== DCN (Decorin) in Gallus gallus [P28675] ==

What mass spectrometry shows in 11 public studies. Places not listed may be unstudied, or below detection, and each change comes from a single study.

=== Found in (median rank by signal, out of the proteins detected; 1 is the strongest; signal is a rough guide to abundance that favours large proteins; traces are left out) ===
- breast muscle [no. 130 of 840 (2 studies, 100 to 150)]
- bursa of Fabricius (Gallus gallus with Reticuloendotheliosis virus) [no. 730 of 5600 (1 study)]
- liver [no. 860 of 5300 (1 study)]
- blood plasma [no. 310 of 660 (1 study)]
- upper beak epithelium [no. 730 of 1500 (1 study)]
- brain [no. 1800 of 6300 (1 study)]
- embryonic fibroblasts [no. 1300 of 2300 (1 study)]
- chondrogenic micromass culture [no. 3000 of 5900 (1 study)]

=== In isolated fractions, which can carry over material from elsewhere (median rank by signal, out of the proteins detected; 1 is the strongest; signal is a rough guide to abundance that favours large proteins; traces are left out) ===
- pectoralis major muscle, sarcoplasmic reticulum [no. 230 of 1700 (1 study)]

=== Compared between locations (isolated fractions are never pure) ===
- Gallus gallus embryo cells; migrasomes (collagen) vs cell body: 1.7x lower (n=3)